Tyw5, tRNA-yW synthesizing protein 5 in Rattus norvegicus

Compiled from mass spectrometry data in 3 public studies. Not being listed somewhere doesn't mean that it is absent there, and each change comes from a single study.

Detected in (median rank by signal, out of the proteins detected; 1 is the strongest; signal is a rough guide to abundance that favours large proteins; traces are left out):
- spinal cord [#3300 of 7100 (1 study)]
- heart primordium [#4100 of 7200 (1 study)]
- primitive heart tube [#4400 of 7100 (1 study)]

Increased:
- 3D spheroid culture vs 2D monolayer culture, in primary cells from DMBA-induced mammary tumours of female Wistar rats, expanded in culture: quantified only in 3D spheroid (n=5)